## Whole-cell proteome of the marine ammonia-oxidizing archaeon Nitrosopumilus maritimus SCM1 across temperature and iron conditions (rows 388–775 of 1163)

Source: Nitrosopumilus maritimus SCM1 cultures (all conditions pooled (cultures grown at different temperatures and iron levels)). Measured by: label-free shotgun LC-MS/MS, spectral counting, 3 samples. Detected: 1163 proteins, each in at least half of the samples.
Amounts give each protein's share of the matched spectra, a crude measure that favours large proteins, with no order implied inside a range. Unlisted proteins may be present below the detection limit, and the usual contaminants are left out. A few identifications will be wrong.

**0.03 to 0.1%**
ade – Adenine deaminase [A9A5Z6]
amoC – Ammonia monooxygenase/methane monooxygenase, subunit C [A9A4U4]
aroD – 3-dehydroquinate dehydratase [A9A234]
aroK – Shikimate kinase [A9A232]
bioA – Adenosylmethionine-8-amino-7-oxononanoate aminotransferase [A9A5K7]
cca – CCA-adding enzyme [A9A3X8]
coaBC – Coenzyme A biosynthesis bifunctional protein CoaBC [A9A2U0]
csl4 – Exosome complex component Csl4 [A9A5Y4]
cysS – Cysteine--tRNA ligase [A9A2F2]
ef1b – Elongation factor 1-beta [A9A5W3]
eif5a – Translation initiation factor 5A [A9A212]
eif6 – Translation initiation factor 6 [A9A305]
gch3 – GTP cyclohydrolase III [A9A632]
hemC – Probable porphobilinogen deaminase [A9A1A1]
hemL – Glutamate-1-semialdehyde 2,1-aminomutase [A9A1A0]
hisA – 1-(5-phosphoribosyl)-5-[(5-phosphoribosylamino)methylideneamino] imidazole-4-carboxamide isomerase [A9A5X1]
hisB – Imidazoleglycerol-phosphate dehydratase [A9A5X3]
hisH – Imidazole glycerol phosphate synthase subunit HisH [A9A5X2]
lysK – Putative [A9A1L3]
map – Methionine aminopeptidase [A9A368]
mpnS – Methylphosphonate synthase [A9A1T2]
mqnD – 1,4-dihydroxy-6-naphtoate synthase [A9A4F3]
nac – Nascent polypeptide-associated complex protein [A9A620]
nadK – NAD kinase [A9A2A6]
ndk – Nucleoside diphosphate kinase [A9A2Z6]
Nmar_0008 – NADH:ubiquinone reductase (non-electrogenic) [A9A4Z9]
Nmar_0011 – AAA family ATPase, CDC48 subfamily [A9A502]
Nmar_0023 – Adenylyl-sulfate kinase [A9A514]
Nmar_0024 – Inositol monophosphatase [A9A515]
Nmar_0046 – Uncharacterized protein [A9A537]
Nmar_0048 – Thiamine biosynthesis ATP pyrophosphatase-like protein [A9A539]
Nmar_0049 – Adenosine 5'-phosphosulfate reductase [A9A540]
Nmar_0053 – Phosphomevalonate dehydratase large subunit [A9A544]
Nmar_0055 – NFACT RNA-binding domain-containing protein [A9A546]
Nmar_0056 – Uncharacterized protein [A9A547]
Nmar_0058 – Precorrin-2 C20-methyltransferase [A9A549]
Nmar_0069 – Tetratricopeptide TPR_2 repeat protein [A9A560]
Nmar_0081 – Cobalamin (Vitamin B12) biosynthesis CbiX protein [A9A120]
Nmar_0082 – Cobalamin (Vitamin B12) biosynthesis CbiG protein [A9A121]
Nmar_0092 – UDP-glucose/GDP-mannose dehydrogenase [A9A131]
Nmar_0093 – Lipid-A-disaccharide synthase [A9A132]
Nmar_0095 – Protein GrpE [A9A134]
Nmar_0110 – Uncharacterized protein [A9A149]
Nmar_0116 – Glycosyl transferase group 1 [A9A155]
Nmar_0121 – NAD-dependent epimerase/dehydratase [A9A160]
Nmar_0126 – Lipolytic protein G-D-S-L family [A9A1Q5]
Nmar_0127 – Carbamoyltransferase [A9A1Q6]
Nmar_0131 – N-acylneuraminate-9-phosphate synthase [A9A1R0]
Nmar_0132 – Glutamine--scyllo-inositol transaminase [A9A1R1]
Nmar_0136 – Oxidoreductase domain protein [A9A1R5]
Nmar_0140 – Pyruvate carboxyltransferase [A9A1R9]
Nmar_0149 – Acylneuraminate cytidylyltransferase [A9A1S8]
Nmar_0153 – Oxidoreductase domain protein [A9A1T0]
Nmar_0156 – Sulfatase [A9A1T3]
Nmar_0167 – Transcriptional regulator, RpiR family [A9A1U2]
Nmar_0172 – MIP18 family-like domain-containing protein [A9A1U7]
Nmar_0173 – Short-chain dehydrogenase/reductase SDR [A9A1U8]
Nmar_0184 – Cytochrome c oxidase subunit I [A9A1V9]
Nmar_0185 – Blue (Type 1) copper domain protein [A9A1W0]
Nmar_0188 – Coenzyme Q-binding protein COQ10 START domain-containing protein [A9A1W3]
Nmar_0196 – Roadblock/LAMTOR2 domain-containing protein [A9A1X1]
Nmar_0210 – Thioredoxin [A9A2X8]
Nmar_0211 – Zinc-ribbon domain-containing protein [A9A2X9]
Nmar_0224 – Phosphoglucosamine mutase [A9A2Z2]
Nmar_0240 – Replication factor C small subunit [A9A308]
Nmar_0247 – Oxidoreductase domain protein [A9A315]
Nmar_0250 – ABC-type phosphate/phosphonate transport system periplasmic component-like protein [A9A318]
Nmar_0256 – Methylisocitrate lyase [A9A324]
Nmar_0264 – Uncharacterized protein [A9A332]
Nmar_0268 – Inositol-phosphate phosphatase [A9A336]
Nmar_0280 – NADH dehydrogenase (Quinone) [A9A348]
Nmar_0281 – 4Fe-4S ferredoxin iron-sulfur binding domain protein [A9A349]
Nmar_0287 – Polyprenyl synthetase [A9A3Z9]
Nmar_0290 – Uncharacterized protein [A9A402]
Nmar_0295 – ABC transporter related [A9A407]
Nmar_0302 – Uncharacterized protein [A9A414]
Nmar_0303 – Mg2 transporter protein CorA family protein [A9A415]
Nmar_0310 – 5-carboxymethyl-2-hydroxymuconate Delta-isomerase [A9A422]
Nmar_0313 – isopentenyl-diphosphate Delta-isomerase [A9A425]
Nmar_0314 – Isopentenyl phosphate kinase [A9A426]
Nmar_0322 – UPF0284 protein Nmar_0322 [A9A434]
Nmar_0335 – Uncharacterized protein [A9A447]
Nmar_0339 – Nickel pincer cofactor biosynthesis protein LarC [A9A451]
Nmar_0342 – PEFG-CTERM sorting domain-containing protein [A9A454]
Nmar_0360 – Nitroreductase [A9A472]
Nmar_0373 – Uncharacterized protein [A9A570]
Nmar_0383 – Transcriptional regulator, AsnC family [A9A580]
Nmar_0391 – Large ribosomal subunit protein eL32 [A9A588]
Nmar_0414 – Pyruvate ferredoxin/flavodoxin oxidoreductase, beta subunit [A9A5B1]
Nmar_0422 – 3-isopropylmalate dehydratase [A9A5B9]
Nmar_0430 – Shwachman-Bodian-Diamond syndrome protein [A9A5C7]
Nmar_0449 – Ribosomal protein L16 [A9A5E6]
Nmar_0483 – Phosphate ABC transporter, ATPase subunit [A9A193]
Nmar_0492 – uroporphyrinogen-III C-methyltransferase [A9A1A2]
Nmar_0515 – Chlorite dismutase [A9A1Z8]
Nmar_0542 – Bifunctional thiamine biosynthesis protein ThiDN [A9A225]
Nmar_0558 – Trans-sialidase [A9A241]
Nmar_0560 – thioredoxin-dependent peroxiredoxin [A9A243]
Nmar_0568 – Signal-transduction protein with CBS domains [A9A251]
Nmar_0581 – Sodium/hydrogen exchanger [A9A264]
Nmar_0589 – Roadblock/LAMTOR2 domain-containing protein [A9A356]
Nmar_0596 – Cyclase/dehydrase [A9A363]
Nmar_0599 – DUF1512 domain-containing protein [A9A366]
Nmar_0606 – site-specific DNA-methyltransferase (adenine-specific) [A9A373]
Nmar_0608 – type I site-specific deoxyribonuclease [A9A375]
Nmar_0614 – DUF5343 domain-containing protein [A9A381]
Nmar_0618 – Solute binding protein-like protein [A9A385]
Nmar_0620 – Membrane protein-like protein [A9A387]
Nmar_0631 – Geranylgeranyl reductase [A9A398]
Nmar_0644 – DNA-binding protein [A9A3B1]
Nmar_0647 – Proteasome assembly chaperone family protein [A9A3B4]
Nmar_0655 – DSBA oxidoreductase [A9A3C2]
Nmar_0660 – PEP-utilising enzyme mobile domain-containing protein [A9A3C7]
Nmar_0670 – Pyridoxal-5'-phosphate-dependent protein beta subunit [A9A477]
Nmar_0688 – Uncharacterized protein [A9A495]
Nmar_0689 – Uncharacterized protein [A9A496]
Nmar_0690 – tRNA methyltransferase complex GCD14 subunit [A9A497]
Nmar_0701 – Acetate--CoA ligase [A9A4A8]
Nmar_0709 – Nitroreductase [A9A4B6]
Nmar_0712 – Uncharacterized protein [A9A4B9]
Nmar_0735 – Metal dependent phosphohydrolase [A9A4E2]
Nmar_0742 – Radical SAM domain protein [A9A4E9]
Nmar_0756 – Roadblock/LC7 family protein [A9A4G3]
Nmar_0789 – DUF4352 domain-containing protein [A9A5H4]
Nmar_0810 – RNA methyltransferase protein [A9A5J5]
Nmar_0835 – Uncharacterized protein [A9A5M0]
Nmar_0842 – Luciferase family protein [A9A5M7]
Nmar_0853 – Glyoxalase/bleomycin resistance protein/dioxygenase [A9A1B4]
Nmar_0874 – ABC transporter related [A9A1D5]
Nmar_0888 – Helicase c2 [A9A273]
Nmar_0911 – anthranilate synthase [A9A296]
Nmar_0920 – Histidine kinase [A9A2A5]
Nmar_0922 – PfkB domain protein [A9A2A7]
Nmar_0923 – Ribosomal protein S26E [A9A2A8]
Nmar_0928 – Probable deoxyhypusine synthase 2 [A9A2B3]
Nmar_0944 – DEAD/DEAH box helicase domain protein [A9A2C9]
Nmar_0948 – DNA polymerase [A9A2D3]
Nmar_0955 – LAO/AO transport system ATPase [A9A2E0]
Nmar_0958 – Cobalamin B12-binding domain protein [A9A2E3]
Nmar_0961 – Elongation factor Tu domain 2 protein [A9A2E6]
Nmar_0972 – DUF432 domain-containing protein [A9A3D6]
Nmar_1007 – CBS domain containing protein [A9A3H1]
Nmar_1017 – Aminotransferase class-III [A9A3I1]
Nmar_1020 – Uncharacterized protein [A9A3I4]
Nmar_1021 – SHOCT domain-containing protein [A9A3I5]
Nmar_1038 – Phosphate transport regulator [A9A3K2]
Nmar_1041 – Uncharacterized protein [A9A3K5]
Nmar_1042 – Uncharacterized protein [A9A3K6]
Nmar_1044 – Uncharacterized protein [A9A3K8]
Nmar_1046 – histidine kinase [A9A3L0]
Nmar_1059 – Uncharacterized protein [A9A4H7]
Nmar_1074 – Uncharacterized protein [A9A4J2]
Nmar_1076 – histidine kinase [A9A4J4]
Nmar_1080 – Vacuolar H+transporting two-sector ATPase F subunit [A9A4J8]
Nmar_1081 – Uncharacterized protein [A9A4J9]
Nmar_1092 – Endoribonuclease L-PSP [A9A4L0]
Nmar_1121 – DNA protection during starvation protein [A9A4N9]
Nmar_1127 – Uncharacterized protein [A9A4P5]
Nmar_1129 – Blue (Type 1) copper domain protein [A9A4P7]
Nmar_1136 – Multicopper oxidase type 3 [A9A4Q4]
Nmar_1158 – Uncharacterized protein [A9A5P9]
Nmar_1164 – Uncharacterized protein [A9A5Q5]
Nmar_1177 – Oligoendopeptidase, pepF/M3 family [A9A5R8]
Nmar_1181 – DSBA oxidoreductase [A9A5S2]
Nmar_1190 – Uncharacterized protein [A9A5T1]
Nmar_1191 – Spermatogenesis-associated protein 20-like TRX domain-containing protein [A9A5T2]
Nmar_1237 – Nicotinate-nucleotide pyrophosphorylase [carboxylating] [A9A1F4]
Nmar_1242 – NurA domain-containing protein [A9A1F9]
Nmar_1257 – Uncharacterized protein [A9A1H4]
Nmar_1268 – methionine synthase [A9A1I5]
Nmar_1288 – Lysine biosynthesis enzyme LysX [A9A1K5]
Nmar_1329 – Carboxypeptidase regulatory-like domain-containing protein [A9A2I6]
Nmar_1331 – ParB-like partition protein [A9A2I8]
Nmar_1338 – Transcriptional regulator protein-like protein [A9A2J5]
Nmar_1352 – Transcriptional regulator, ArsR family [A9A2K9]
Nmar_1367 – Uncharacterized protein [A9A2M4]
Nmar_1382 – RNA-binding protein [A9A2N9]
Nmar_1397 – Uncharacterized protein [A9A3N1]
Nmar_1403 – Uncharacterized protein [A9A3N7]
Nmar_1406 – Hsp20/alpha crystallin family protein [A9A3P0]
Nmar_1414 – Chemotaxis methyl-accepting receptor HlyB-like 4HB MCP domain-containing protein [A9A3P8]
Nmar_1445 – Uncharacterized protein [A9A3S9]
Nmar_1455 – Adenylosuccinate lyase [A9A3T9]
Nmar_1462 – Uncharacterized protein [A9A3U6]
Nmar_1475 – Uncharacterized protein [A9A4R7]
Nmar_1490 – Tryptophan--tRNA ligase [A9A4T2]
Nmar_1492 – CxxC-x17-CxxC domain-containing protein [A9A4T4]
Nmar_1505 – Uncharacterized protein [A9A4U7]
Nmar_1509 – Phosphoesterase DHHA1 [A9A4V1]
Nmar_1522 – Uncharacterized protein [A9A4W4]
Nmar_1524 – Transcriptional regulator, AsnC family [A9A4W6]
Nmar_1543 – Cytochrome b/b6 domain [A9A4Y5]
Nmar_1545 – Peptidase S8 and S53 subtilisin kexin sedolisin [A9A4Y7]
Nmar_1550 – Uncharacterized protein [A9A5W8]
Nmar_1558 – Histidinol dehydrogenase [A9A5X6]
Nmar_1561 – Glucose sorbosone dehydrogenase [A9A5X9]
Nmar_1594 – Uncharacterized protein [A9A612]
Nmar_1595 – Uncharacterized protein [A9A613]
Nmar_1596 – Thioesterase superfamily protein [A9A614]
Nmar_1599 – Uncharacterized protein [A9A617]
Nmar_1619 – Response regulator receiver protein [A9A637]
Nmar_1633 – Nitrilase/cyanide hydratase and apolipoprotein N-acyltransferase [A9A651]
Nmar_1637 – Blue (Type 1) copper domain protein [A9A1L8]
Nmar_1658 – DSBA oxidoreductase [A9A1N9]
Nmar_1659 – UspA domain protein [A9A1P0]
Nmar_1697 – Rhodanese domain protein [A9A2R6]
Nmar_1706 – Metal dependent phosphohydrolase [A9A2S5]
Nmar_1708 – Heat shock protein Hsp20 [A9A2S7]
Nmar_1724 – Peptidase M24 [A9A2U3]
Nmar_1735 – Late embryogenesis abundant protein LEA-2 subgroup domain-containing protein [A9A2V4]
Nmar_1737 – NADPH-dependent FMN reductase [A9A2V6]
Nmar_1738 – Uncharacterized protein [A9A2V7]
Nmar_1745 – PfkB domain protein [A9A2W4]
Nmar_1748 – Glutamine--scyllo-inositol transaminase [A9A2W7]
Nmar_1751 – Tyrosine--tRNA ligase [A9A2X0]
Nmar_1753 – DUF7482 domain-containing protein [A9A2X2]
Nmar_1759 – Uncharacterized protein [A9A3V5]
Nmar_1773 – MscS Mechanosensitive ion channel [A9A3W9]
Nmar_1785 – FAD-dependent pyridine nucleotide-disulphide oxidoreductase [A9A3Y1]
nnrD – ADP-dependent (S)-NAD(P)H-hydrate dehydratase [A9A498]
nusA – Probable transcription termination protein NusA [A9A465]
pdxT – Pyridoxal 5'-phosphate synthase subunit PdxT [A9A4S0]
pelA – Protein pelota homolog [A9A148]
purD – Phosphoribosylamine--glycine ligase [A9A4N7]
purF – Amidophosphoribosyltransferase [A9A5G6]
pyrD – Dihydroorotate dehydrogenase [A9A3M4]
pyrE – Orotate phosphoribosyltransferase [A9A401]
pyrH – Uridylate kinase [A9A2S4]
pyrI – Aspartate carbamoyltransferase regulatory chain [A9A2Q6]
rpl13 – Large ribosomal subunit protein uL13 [A9A5C3]
rpl18e – Large ribosomal subunit protein eL18 [A9A5C4]
rpl21e – Large ribosomal subunit protein eL21 [A9A3L8]
rpl22 – Large ribosomal subunit protein uL22 [A9A5J0]
rpl23 – Large ribosomal subunit protein uL23 [A9A5J2]
rpl24 – Large ribosomal subunit protein uL24 [A9A5I4]
rpl30 – Large ribosomal subunit protein uL30 [A9A597]
rpl37e – Large ribosomal subunit protein eL37 [A9A2Y8]
rpl5 – Large ribosomal subunit protein uL5 [A9A5I2]
rpl7ae – Large ribosomal subunit protein eL8 [A9A2Z3]
rpo4 – DNA-directed RNA polymerase subunit Rpo4 [A9A2P0]
rpo6 – DNA-directed RNA polymerase subunit Rpo6 [A9A2B7]
rps17 – Small ribosomal subunit protein uS17 [A9A5I6]
rps3ae – Small ribosomal subunit protein eS1 [A9A4V4]
tgtA – tRNA-guanine(15) transglycosylase [A9A4X8]
tpiA – Triosephosphate isomerase [A9A2D5]
trpD – Anthranilate phosphoribosyltransferase [A9A298]
truB – Probable tRNA pseudouridine synthase B [A9A5A3]
uvrB – UvrABC system protein B [A9A4M3]

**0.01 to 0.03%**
aroA – 3-phosphoshikimate 1-carboxyvinyltransferase [A9A231]
bioD – ATP-dependent dethiobiotin synthetase BioD [A9A5K8]
cbiA – Cobyrinate a,c-diamide synthase [A9A118]
cbiD – Cobalt-precorrin-5B C(1)-methyltransferase [A9A122]
cmk – Cytidylate kinase [A9A5A2]
corA – Magnesium transport protein CorA [A9A3H0]
fen – Flap endonuclease 1 [A9A4B0]
folD – Bifunctional protein FolD [A9A4N5]
hel308 – ATP-dependent DNA helicase Hel308 [A9A311]
hemA – Glutamyl-tRNA reductase [A9A1Z3]
hisI – Phosphoribosyl-AMP cyclohydrolase [A9A5W9]
msrA – Peptide methionine sulfoxide reductase MsrA [A9A3F9]
mvk – Mevalonate kinase [A9A427]
nadX – L-aspartate dehydrogenase [A9A1F7]
nfo – Probable endonuclease 4 [A9A555]
Nmar_0005 – Precorrin-6y C5,15-methyltransferase (Decarboxylating), CbiE subunit [A9A4Z6]
Nmar_0006 – PH domain-containing protein [A9A4Z7]
Nmar_0009 – CASTOR ACT domain-containing protein [A9A500]
Nmar_0010 – Heat shock protein HSP20 [A9A501]
Nmar_0026 – Short-chain dehydrogenase/reductase SDR [A9A517]
Nmar_0030 – CARDB domain-containing protein [A9A521]
Nmar_0080 – Precorrin-8X methylmutase CbiC/CobH [A9A119]
Nmar_0086 – Like-Sm ribonucleoprotein core [A9A125]
Nmar_0107 – Peptidase M50 [A9A146]
Nmar_0120 – Glycosyl transferase group 1 [A9A159]
Nmar_0122 – NAD-dependent epimerase/dehydratase [A9A161]
Nmar_0141 – AMP-dependent synthetase and ligase [A9A1S0]
Nmar_0145 – Sugar 3,4-ketoisomerase QdtA cupin domain-containing protein [A9A1S4]
Nmar_0160 – Phosphoenolpyruvate phosphomutase [A9A1T5]
Nmar_0161 – Iron-containing alcohol dehydrogenase [A9A1T6]
Nmar_0164 – Signal transduction protein with CBS domains [A9A1T9]
Nmar_0168 – NAD-dependent epimerase/dehydratase [A9A1U3]
Nmar_0171 – Oxidoreductase domain protein [A9A1U6]
Nmar_0181 – Phosphoglycerate mutase [A9A1V6]
Nmar_0187 – Uncharacterized protein [A9A1W2]
Nmar_0195 – Uncharacterized protein [A9A1X0]
Nmar_0208 – Peptidase S26B, signal peptidase [A9A2X6]
Nmar_0245 – Acetyltransferase [A9A313]
Nmar_0266 – DUF1059 domain-containing protein [A9A334]
Nmar_0284 – Proton-translocating NADH-quinone oxidoreductase, chain M [A9A3Z6]
Nmar_0286 – Proton-translocating NADH-quinone oxidoreductase, chain N [A9A3Z8]
Nmar_0298 – CxxC-x17-CxxC domain-containing protein [A9A410]
Nmar_0304 – Uncharacterized protein [A9A416]
Nmar_0321 – Beta-lactamase domain protein [A9A433]
Nmar_0357 – Zinc/iron-chelating domain-containing protein [A9A469]
Nmar_0393 – Peptidase S8 and S53 subtilisin kexin sedolisin [A9A590]
Nmar_0412 – Glyoxylate reductase [A9A5A9]
Nmar_0417 – Uncharacterized protein [A9A5B4]
Nmar_0421 – 3-isopropylmalate dehydratase, small subunit [A9A5B8]
Nmar_0444 – Glycosyl transferase family 2 [A9A5E1]
Nmar_0451 – DNA repair helicase [A9A5E8]
Nmar_0465 – Response regulator receiver protein [A9A175]
Nmar_0468 – TPR repeat-containing protein [A9A178]
Nmar_0493 – Uroporphyrinogen III synthase HEM4 [A9A1A3]
Nmar_0512 – siroheme decarboxylase [A9A1Z5]
Nmar_0518 – H/ACA RNA-protein complex component Gar1 [A9A201]
Nmar_0541 – Nucleotidyl transferase [A9A224]
Nmar_0556 – Histidine kinase [A9A239]
Nmar_0612 – Uncharacterized protein [A9A379]
Nmar_0651 – SMC domain protein [A9A3B8]
Nmar_0652 – Oligopeptide/dipeptide ABC transporter, ATPase subunit [A9A3B9]
Nmar_0665 – Uncharacterized protein [A9A3D2]
Nmar_0666 – phosphoserine phosphatase [A9A3D3]
Nmar_0685 – Phosphoglycolate phosphatase [A9A492]
Nmar_0695 – PUA domain containing protein [A9A4A2]
Nmar_0700 – CdvA-like coiled-coil domain-containing protein [A9A4A7]
Nmar_0726 – SNF2-related protein [A9A4D3]
Nmar_0730 – DUF7482 domain-containing protein [A9A4D7]
Nmar_0775 – Uncharacterized protein [A9A5G0]
Nmar_0796 – Ribosomal protein S14 [A9A5I1]
Nmar_0830 – Uncharacterized protein [A9A5L5]
Nmar_0832 – CBS domain containing protein [A9A5L7]
Nmar_0843 – Nucleotidyl transferase [A9A5M8]
Nmar_0849 – Uncharacterized protein [A9A1B0]
Nmar_0850 – Adenylate/guanylate cyclase [A9A1B1]
Nmar_0892 – Uncharacterized protein [A9A277]
Nmar_0971 – MscS Mechanosensitive ion channel [A9A2F6]
Nmar_0979 – Transcription factor TFIIB cyclin-related [A9A3E3]
Nmar_0983 – HTH hxlR-type domain-containing protein [A9A3E7]
Nmar_1000 – Uncharacterized protein [A9A3G4]
Nmar_1011 – Nitroreductase [A9A3H5]
Nmar_1022 – Cupin 2 conserved barrel domain protein [A9A3I6]
Nmar_1040 – Fibronectin type III domain protein [A9A3K4]
Nmar_1061 – Uncharacterized protein [A9A4H9]
Nmar_1063 – Uncharacterized protein [A9A4I1]
Nmar_1065 – Transcription elongation factor NusA [A9A4I3]
Nmar_1077 – SnoaL-like domain-containing protein [A9A4J5]
Nmar_1079 – Alcohol dehydrogenase zinc-binding domain protein [A9A4J7]
Nmar_1093 – Sodium:dicarboxylate symporter [A9A4L1]
Nmar_1111 – Hydroxypyruvate reductase [A9A4M9]
Nmar_1114 – phosphoribosylglycinamide formyltransferase 1 [A9A4N2]
Nmar_1170 – NAD(P)H dehydrogenase (Quinone) [A9A5R1]
Nmar_1185 – Uncharacterized protein [A9A5S6]
Nmar_1206 – Response regulator receiver protein [A9A5U7]
Nmar_1211 – Antitoxin SocA-like Panacea domain-containing protein [A9A5V2]
Nmar_1212 – Metallophosphoesterase [A9A5V3]
Nmar_1248 – Response regulator receiver protein [A9A1G5]
Nmar_1254 – 50S ribosomal protein L15e [A9A1H1]
Nmar_1255 – Uncharacterized protein [A9A1H2]
Nmar_1259 – Copper-containing nitrite reductase [A9A1H6]
Nmar_1266 – 5 10-methylenetetrahydrofolate reductase-like protein [A9A1I3]
Nmar_1284 – ABC transporter related [A9A1K1]
Nmar_1292 – Transcriptional regulator, AsnC family [A9A1K9]
Nmar_1297 – Diphthine synthase [A9A1L4]
Nmar_1298 – Cytidyltransferase-related domain [A9A1L5]
Nmar_1334 – UspA domain protein [A9A2J1]
Nmar_1350 – Roadblock/LAMTOR2 domain-containing protein [A9A2K7]
Nmar_1359 – Transcriptional regulator, ArsR family [A9A2L6]
Nmar_1363 – Uncharacterized protein [A9A2M0]
Nmar_1378 – Metallophosphoesterase [A9A2N5]
Nmar_1439 – Glyoxalase/bleomycin resistance protein/dioxygenase [A9A3S3]
Nmar_1444 – Abortive phage infection protein C-terminal domain-containing protein [A9A3S8]
Nmar_1463 – Glyoxalase/bleomycin resistance protein/dioxygenase [A9A3U7]
Nmar_1480 – Uncharacterized protein [A9A4S2]
Nmar_1516 – von Willebrand factor type A [A9A4V8]
Nmar_1557 – Aminotransferase class I and II [A9A5X5]
Nmar_1565 – Alcohol dehydrogenase zinc-binding domain protein [A9A5Y3]
Nmar_1567 – prephenate dehydratase [A9A5Y5]
Nmar_1604 – Phosphate uptake regulator, PhoU [A9A622]
Nmar_1617 – Riboflavin synthase [A9A635]
Nmar_1654 – ABC transporter related [A9A1N5]
Nmar_1660 – Glycosyl hydrolase BNR repeat-containing protein [A9A1P1]
Nmar_1670 – DSBA oxidoreductase [A9A1Q1]
Nmar_1709 – ABC-1 domain protein [A9A2S8]
Nmar_1716 – NUDIX hydrolase [A9A2T5]
Nmar_1723 – Uncharacterized protein [A9A2U2]
Nmar_1767 – Heat shock protein DnaJ domain protein [A9A3W3]
Nmar_1789 – Gins51 C-terminal domain-containing protein [A9A3Y5]
Nmar_1795 – Geranylgeranylglyceryl phosphate synthase [A9A3Z1]
panB – 3-methyl-2-oxobutanoate hydroxymethyltransferase [A9A2T9]
purE – N5-carboxyaminoimidazole ribonucleotide mutase [A9A5N2]
rnz – Ribonuclease Z [A9A3X2]
rpl37ae – Large ribosomal subunit protein eL43 [A9A5D1]
rpl44e – Large ribosomal subunit protein eL42 [A9A5Z7]
rps17e – Small ribosomal subunit protein eS17 [A9A3R4]
rps19 – Small ribosomal subunit protein uS19 [A9A5J1]
rps28e – Small ribosomal subunit protein eS28 [A9A2Z4]
tfb – Transcription initiation factor IIB [A9A3F1]
thiL – Thiamine-monophosphate kinase [A9A3T2]
trpA – Tryptophan synthase alpha chain [A9A2A1]